# AURKB – Aurora kinase B in Homo sapiens (entries 1 to 274 of 548)

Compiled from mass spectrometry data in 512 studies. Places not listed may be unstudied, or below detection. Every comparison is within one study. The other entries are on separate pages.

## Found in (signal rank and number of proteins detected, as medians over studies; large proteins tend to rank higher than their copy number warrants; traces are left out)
- QH cells  #56 of 3500 (1 study)
- HEL cells  #530 of 5500 (1 study)
- HEK293T cells (Homo sapiens with Severe acute respiratory syndrome coronavirus 2)  #640 of 5200 (1 study)
- CD4+ T cells  #800 of 7700 (3 studies, 640 to 4400)
- diffuse intrinsic pontine glioma cells  #660 of 2600 (1 study)
- Flp-In T-REx 293 cells  #1200 of 8300 (1 study)
- KM12 cells  #1200 of 6700 (1 study)
- D283 Med cells  #1500 of 9600 (1 study)
- OV231 cells  #1600 of 7200 (1 study)
- NLF cells  #1200 of 3600 (1 study)
- MO3.13 cells  #1100 of 3200 (1 study)
- CD4+ CAR-T cells  #1500 of 5100 (1 study)
- K029A cells  #1700 of 6600 (1 study)
- 1321N1 cells  #2200 of 11000 (1 study)
- trophectoderm-like cells  #2000 of 8600 (1 study)
- induced pluripotent stem cells  #1900 of 7300 (17 studies, middle half 1700 to 2200)
- MOLT-4 cells  #1700 of 6100 (1 study)
- TIG-3 cells  #1800 of 6700 (1 study)
- glioma stem cells  #2100 of 8500 (2 studies, 1500 to 2600)
- Hep3B2.1-7 cells  #1900 of 6600 (1 study)
- SK-MEL-28 cells  #2400 of 11000 (1 study)
- HMC3 cells  #2100 of 8100 (2 studies, 1300 to 2900)
- NCI-H660 cells  #2300 of 9500 (1 study)
- UM-UC-3 cells  #1700 of 5200 (1 study)
- 451Lu cells  #1500 of 4000 (1 study)
- HLE-B3 cells  #1600 of 4600 (1 study)
- T-REx-293 cells  #2100 of 7100 (2 studies, 1800 to 2300)
- CD8+ CAR-T cells  #2000 of 6400 (1 study)
- T-ALL cells  #1700 of 4800 (2 studies, 1300 to 2100)
- HAP1 cells  #2100 of 7100 (11 studies, middle half 1700 to 2400)
- SNU-C5 cells (Homo sapiens with Escherichia coli)  #2400 of 9100 (1 study)
- B-ALL cells  #1100 of 1800 (1 study)
- Flp-In 293 cells  #2200 of 7700 (1 study)
- MDA-MB-435 cells  #1100 of 2000 (1 study)
- HEK293 Flp-In cells  #2300 of 8400 (1 study)
- BEAS-2B cells  #1800 of 5100 (2 studies, 1700 to 1900)
- PEO1 cells  #2000 of 6300 (1 study)
- colorectal cancer organoids  #2000 of 6400 (1 study)
- 1BR3-hTERT cells  #2200 of 7400 (1 study)
- NBL-S cells  #1600 of 3900 (1 study)
- T2 cells  #1800 of 4700 (1 study)
- RCC4 cells  #2100 of 6300 (1 study)
- SK-N-BE(2) cells (Homo sapiens with Human alphaherpesvirus 3)  #2000 of 5600 (1 study)
- SNU-C5 cells  #2400 of 8000 (1 study)
- SK-MEL-239 cells  #1800 of 4700 (1 study)
- NALM-6 cells  #2500 of 8100 (1 study)
- SU.86.86 cells  #2400 of 7900 (1 study)
- SK-N-BE(2) cells  #2100 of 5600 (1 study)
- KM12SM cells  #2300 of 6700 (1 study)
- HUVEC-CS cells  #2200 of 5900 (1 study)
- BxPC-3 cells  #1600 of 3400 (2 studies, 1600 to 1700)
- H9 embryonic stem cells  #1900 of 4600 (1 study)
- OV81.2 cells  #2400 of 7200 (1 study)
- LP-1 cells  #2600 of 8100 (1 study)
- embryonic stem cells  #2400 of 7100 (6 studies, 1100 to 4300)
- IMR-90 cells  #2500 of 7500 (1 study)
- bladder cancer cell lines  #2000 of 4900 (1 study)
- SNU-423 cells  #2400 of 6600 (1 study)
- A673 cells  #2300 of 6300 (1 study)
- NCI-H23 cells  #2300 of 6100 (2 studies)
- 2-cell embryo  #2300 of 6100 (1 study)
- Jurkat cells  #2400 of 6500 (11 studies, middle half 2200 to 3100)
- OECM-1 cells  #2500 of 6700 (1 study)
- HPNE cells  #2200 of 4900 (1 study)
- SW480 cells  #2700 of 7400 (6 studies, 1700 to 4500)
- iPSC-derived cardiac cells  #2600 of 6800 (1 study)
- EGI-1 cells  #2400 of 5800 (1 study)
- RS4;11 cells  #2400 of 5800 (1 study)
- JJN-3 cells  #2900 of 8400 (1 study)
- germinal vesicle oocytes  #2500 of 6000 (1 study)
- RH36 cells  #2100 of 4300 (1 study)
- KARPAS-45 cells  #1900 of 3400 (1 study)
- HL-60 cells  #2500 of 5700 (3 studies, 2200 to 3500)
- HEK293 cells  #2700 of 6800 (37 studies, middle half 2100 to 3200)
- KYSE-270 cells  #3000 of 8300 (1 study)
- VM-Cub-1 cells  #1600 of 2400 (1 study)
- RC-K8 cells  #2900 of 7800 (1 study)
- LM2 cells  #2800 of 7400 (1 study)
- AC16 cells (Homo sapiens with Severe acute respiratory syndrome coronavirus 2)  #2200 of 4400 (1 study)
- K562 cells  #2600 of 6200 (17 studies, middle half 2100 to 3100)
- cultured cancer cells  #3000 of 8300 (1 study)
- lymphoma cell lines  #3200 of 9100 (1 study)
- OCI-AML2 cells  #2400 of 5200 (2 studies, 1700 to 3100)
- 293T cells (Homo sapiens with Severe acute respiratory syndrome coronavirus 2)  #2900 of 7600 (1 study)
- ACH-3P cells  #1700 of 2600 (1 study)
- HCT-15 cells  #2500 of 5400 (1 study)
- RPTEC/TERT1 cells  #2100 of 4000 (1 study)
- HEK293T cells  #2600 of 5800 (33 studies, middle half 1900 to 3000)
- iPSC-derived cardiomyocytes  #3100 of 8600 (2 studies, 2800 to 3400)
- 293T cells  #3000 of 7600 (1 study)
- pluripotent stem cells  #2600 of 5600 (1 study)
- neural progenitor cells  #3000 of 7500 (2 studies, 2200 to 3800)
- CHME3 cells  #2100 of 3800 (1 study)
- OVCAR-3 cells  #3200 of 8700 (2 studies, 1800 to 4700)
- HaCaT cells  #2900 of 7100 (4 studies, 1300 to 4500)
- HSC-6 cells  #2000 of 3200 (1 study)
- glioblastoma cells  #2500 of 5200 (2 studies, 1800 to 3200)
- MIA PaCa-2 cells  #2600 of 5600 (8 studies, middle half 2300 to 3300)
- Burkitt lymphoma tumor  #2400 of 4900 (1 study)
- UT-7 cells  #2700 of 5900 (1 study)
- BLM cells  #3100 of 7700 (1 study)
- HPB-ALL cells  #2000 of 3200 (1 study)
- QBI-293 cells  #3000 of 7000 (1 study)
- vertebra bone marrow  #2600 of 5400 (1 study)
- ML-2 cells  #2700 of 5800 (1 study)
- embryoid bodies  #3100 of 7200 (1 study)
- NB4 cells  #2800 of 6000 (1 study)
- Huh7 cells (Homo sapiens with Severe acute respiratory syndrome coronavirus 2)  #2800 of 5900 (2 studies, 2600 to 3000)
- Huh7 cells  #3100 of 7400 (9 studies, middle half 3000 to 3500)
- SKM-1 cells  #2800 of 6000 (1 study)
- ChiPS4 cells  #2300 of 3900 (1 study)
- MFM223 and MDA-MB-231 cells  #3100 of 6900 (1 study)
- MD55A3 cells  #3200 of 7700 (1 study)
- iPSC-derived cardiomyocyte differentiation culture  #2400 of 4400 (1 study)
- SD-1 cells  #2800 of 5700 (1 study)
- MDA-MB-468 cells  #3500 of 8800 (2 studies, 3300 to 3700)
- NCI-H292 cells  #2900 of 6000 (1 study)
- LN-229 cells  #2000 of 2900 (1 study)
- Calu-3 cells  #3200 of 7400 (1 study)
- PL-21 cells  #2800 of 5700 (1 study)
- U1 cells (Homo sapiens with Human immunodeficiency virus 1)  #3000 of 6400 (1 study)
- SIG-M5 cells  #2900 of 5800 (1 study)
- U251 cells  #3100 of 6600 (2 studies, 2500 to 3600)
- Huh7 cells (Homo sapiens with SARS coronavirus)  #3000 of 6500 (1 study)
- OMM2.3 cells  #2200 of 3300 (1 study)
- iPSC-derived neurons  #3000 of 6300 (2 studies, 2700 to 3300)
- KM12C cells  #3100 of 6800 (1 study)
- A375 cells  #3100 of 6400 (6 studies, 1000 to 4000)
- SK-MEL-2 cells  #3100 of 6600 (1 study)
- activated CD4+ T cells  #2200 of 3400 (1 study)
- RPMI-8226 cells  #3000 of 6200 (2 studies, 2600 to 3400)
- COR-L24 cells  #3500 of 8500 (1 study)
- MAST109 cells  #3600 of 8700 (1 study)
- LPS141 cells  #3100 of 6600 (1 study)
- U2OS cells  #3200 of 7000 (10 studies, middle half 2400 to 3900)
- THP-1 cells  #2900 of 5500 (6 studies, 1600 to 3900)
- KG-1 cells  #3000 of 6000 (1 study)
- DKFZ-BT40 cells  #2900 of 5600 (1 study)
- CuFi-5 cells  #2400 of 3700 (1 study)
- CCRF-CEM cells  #2400 of 3600 (1 study)
- HEL92.1.7 cells  #3000 of 5800 (1 study)
- EOL-1 cells  #3000 of 5900 (1 study)
- A431/CCKBR cells  #2300 of 3500 (1 study)
- NT2-D1 cells  #2700 of 4800 (1 study)
- PEER cells  #2300 of 3400 (1 study)
- A549-ACE2 cells  #2900 of 5400 (2 studies, 2200 to 3600)
- T cells  #2600 of 4400 (2 studies)
- BE(2)-C cells  #2900 of 5400 (2 studies, 2200 to 3600)
- naive pluripotent stem cells  #2600 of 4300 (1 study)
- OPM-2 cells  #3600 of 8100 (1 study)
- MM.1S cells  #3300 of 6900 (4 studies, 2700 to 3300)
- SUM159PT cells  #3200 of 6400 (3 studies, 2900 to 4000)
- A549 cells (Homo sapiens with Simian adenovirus Y25 with Severe acute respiratory syndrome coronavirus 2)  #3200 of 6400 (1 study)
- JeKo-1 cells  #3000 of 5500 (1 study)
- OCI-Ly1 cells  #3500 of 7900 (1 study)
- LS180 cells  #4200 of 11000 (1 study)
- U937 cells  #3000 of 5800 (5 studies, 1800 to 4100)
- BT-549 cells  #3300 of 7000 (3 studies, 2900 to 4200)
- LOUCY cells  #2400 of 3600 (1 study)
- Panc-1 cells  #3300 of 6800 (4 studies, 2800 to 3600)
- Mast97 cells  #3700 of 8700 (1 study)
- A549-ACE2 cells (Homo sapiens with Severe acute respiratory syndrome coronavirus 2)  #3000 of 5400 (2 studies, 2400 to 3500)
- T24 cells  #3200 of 6400 (2 studies, 1700 to 4700)
- HCT116 cells  #3300 of 6500 (16 studies, middle half 2800 to 3800)
- MDA-MB-231 cells  #3000 of 5700 (18 studies, middle half 2800 to 3900)
- U-87 MG cells  #3600 of 7900 (2 studies, 3000 to 4200)
- tumor pericytes  #3000 of 5600 (1 study)
- RKO cells  #3200 of 6100 (4 studies, 2000 to 4000)
- AC16 cells  #3300 of 6500 (2 studies, 3000 to 3600)
- OCI-AML3 cells  #3200 of 6000 (1 study)
- LNCaP AI cells  #3400 of 6700 (1 study)
- LNCaP cells  #3900 of 8800 (1 study)
- LS1034 cells  #3700 of 7900 (1 study)
- HSMM-C3 cells  #2700 of 4100 (1 study)
- PNT1A cells  #3000 of 5300 (1 study)
- SET-2 cells  #3200 of 5900 (1 study)
- Kasumi-1 cells  #3000 of 5200 (2 studies, 2400 to 3700)
- NCI-H929 cells  #3900 of 8500 (1 study)
- colon cancer cells  #3300 of 6100 (1 study)
- HT-29 cells  #3800 of 8300 (4 studies, 1800 to 4500)
- Hs 578T cells  #3100 of 5500 (1 study)
- NB1 cells  #3900 of 8300 (2 studies, 3400 to 4400)
- stem cell-derived cerebral organoids  #3200 of 5600 (1 study)
- Caco-2 cells (Homo sapiens with Severe acute respiratory syndrome coronavirus 2)  #3300 of 5900 (2 studies, 2900 to 3700)
- C-28/I2 cells  #2600 of 3800 (1 study)
- H4 cells  #3100 of 5100 (1 study)
- Ramos cells  #3500 of 6700 (2 studies, 2800 to 4200)
- A549 cells  #3600 of 7100 (14 studies, middle half 2800 to 4300)
- HPAC cells  #3400 of 6100 (1 study)
- H441 cells  #3800 of 7700 (2 studies, 3500 to 4100)
- SaOS-2 cells  #3600 of 7000 (1 study)
- pelvis bone marrow  #3200 of 5500 (1 study)
- HK-2 cells (Homo sapiens with Severe acute respiratory syndrome coronavirus 2)  #2800 of 4300 (1 study)
- EA.hy926 cells  #3800 of 7900 (2 studies, 3600 to 4100)
- fibroblasts (Homo sapiens with Murine respirovirus)  #3700 of 7300 (1 study)
- RD cells  #3800 of 7700 (2 studies, 2800 to 4800)
- A2780 cells  #3800 of 7600 (2 studies, 3200 to 4400)
- SW620 cells  #3600 of 6800 (3 studies, 2200 to 4800)
- iPS cells  #2900 of 4300 (3 studies, 2200 to 4500)
- MelJuSo cells  #3600 of 6700 (1 study)
- fibroblasts  #3800 of 7300 (3 studies, 1800 to 4400)
- induced neurons  #4000 of 8100 (2 studies, 2700 to 5200)
- 22Rv1 cells  #3400 of 6000 (5 studies, 1300 to 4300)
- cerebral organoids  #3600 of 6800 (3 studies, 3600 to 4600)
- PLB-985 cells  #3400 of 5900 (1 study)
- HaCaT cells (Homo sapiens with Human alphaherpesvirus 1)  #3400 of 5800 (1 study)
- Huh7 cells (Homo sapiens with MERS coronavirus)  #3700 of 6900 (1 study)
- NCI-H1975 cells  #4000 of 7900 (1 study)
- OCI-AML5 cells  #3400 of 5900 (1 study)
- OVCAR-8 cells  #3500 of 6000 (1 study)
- osteosarcoma cells  #3800 of 7100 (1 study)
- A375R cells  #3400 of 5600 (1 study)
- T47D cells  #3500 of 5900 (3 studies, 3200 to 3800)
- giant cell tumor of bone cells  #3800 of 7000 (1 study)
- BT-474 cells  #3900 of 7300 (2 studies, 3200 to 4500)
- GP2d cells  #3600 of 6200 (1 study)
- THP-1 cells (Homo sapiens with Semliki Forest virus)  #3200 of 4900 (1 study)
- H460 cells  #3700 of 6500 (1 study)
- Caco-2 cells  #3100 of 4500 (3 studies, 290 to 3600)
- MEG-01 cells  #3900 of 7300 (2 studies, 2900 to 4900)
- LS174T cells  #3600 of 6000 (1 study)
- cancer cell lines  #3800 of 6900 (2 studies, 3600 to 4100)
- A1847 cells  #3100 of 4400 (1 study)
- MEL202 R625G-DEG cells  #4100 of 7900 (1 study)
- NCI-H2030 cells  #3500 of 5600 (2 studies, 2600 to 4300)
- prostate cancer cells  #4300 of 8400 (2 studies, 4100 to 4400)
- HPAF-II cells  #3300 of 4900 (1 study)
- KCNR cells  #4400 of 8700 (1 study)
- GAMG cells  #3900 of 7000 (2 studies, 3800 to 4100)
- HFF-1 cells (Homo sapiens with Human betaherpesvirus 5)  #3400 of 5100 (1 study)
- HMy2.C1R cells  #4200 of 7700 (1 study)
- SW1990 cells  #4000 of 7000 (1 study)
- SK-MEL-147 cells  #4300 of 8000 (1 study)
- HT-1080 cells  #3900 of 6600 (4 studies, 2500 to 4900)
- DLD-1 cells  #4300 of 7800 (4 studies, 1700 to 4800)
- MCF-7 cells  #4300 of 7700 (8 studies, middle half 3800 to 4600)
- KG-1a cells  #3800 of 6000 (1 study)
- SH-SY5Y cells  #4200 of 7500 (11 studies, middle half 3500 to 4600)
- MOLM-13 cells  #3700 of 5800 (3 studies, 2500 to 4200)
- SEM cells  #4400 of 8100 (1 study)
- A549-ACE2 cells (Homo sapiens with Severe acute respiratory syndrome-related coronavirus)  #3700 of 5700 (1 study)
- DAOY cells  #4200 of 7000 (1 study)
- BT-20 cells  #4500 of 8100 (1 study)
- Calu-3 cells (Homo sapiens with Severe acute respiratory syndrome coronavirus 2)  #4300 of 7400 (2 studies, 3700 to 4900)
- foreskin fibroblasts  #4700 of 9000 (1 study)
- HepG2 cells  #4500 of 7900 (8 studies, middle half 3400 to 4800)
- PC-3 cells  #4300 of 7200 (4 studies, 4100 to 6100)
- DKFZ-BT66 cells  #3800 of 5700 (1 study)
- A431 cells  #4500 of 8000 (2 studies, 4200 to 4800)
- neural stem cells  #4600 of 8400 (2 studies, 4200 to 5000)
- TEX cells  #4200 of 6800 (1 study)
- MM6 cells  #4000 of 5900 (1 study)
- fibroblasts (Homo sapiens with Human betaherpesvirus 5)  #4300 of 6900 (1 study)
- AsPC-1 cells  #4300 of 6700 (1 study)
- NCI-H1568 cells  #4400 of 7200 (1 study)
- DU145 cells  #4100 of 6200 (2 studies, 4000 to 4200)
- MV4-11 cells  #4300 of 6700 (5 studies, 1700 to 5400)
- TT cells  #4700 of 8100 (1 study)
- SW1463 cells  #4900 of 8600 (1 study)
- KBM-7 cells  #4600 of 7500 (1 study)
- pancreatic cancer cells  #4200 of 6300 (3 studies, 2400 to 4600)
- EBC-1 cells  #4500 of 7100 (1 study)
- SKOV3-IP1 cells  #4200 of 6300 (1 study)
- BJ-5ta cells  #4300 of 6400 (1 study)
- placenta barrier model  #4600 of 7200 (1 study)
- WM239A cells  #4700 of 7200 (1 study)
- A-498 cells  #4900 of 7400 (1 study)
- Ewing sarcoma cells  #4900 of 7300 (1 study)
- MCF10A cells  #5200 of 8400 (2 studies, 3900 to 6500)
- PSN1 cells  #5400 of 8900 (1 study)
- gastric cancer cell lines  #5100 of 7500 (1 study)
- lentoid bodies  #6000 of 8700 (1 study)
- Merkel cell carcinoma xenograft tumor (Homo sapiens with Mus musculus)  #7000 of 11000 (1 study)

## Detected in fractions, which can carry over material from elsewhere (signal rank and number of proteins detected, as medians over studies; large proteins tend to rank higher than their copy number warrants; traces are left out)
- Jurkat cells, extracellular vesicles  #640 of 4600 (1 study)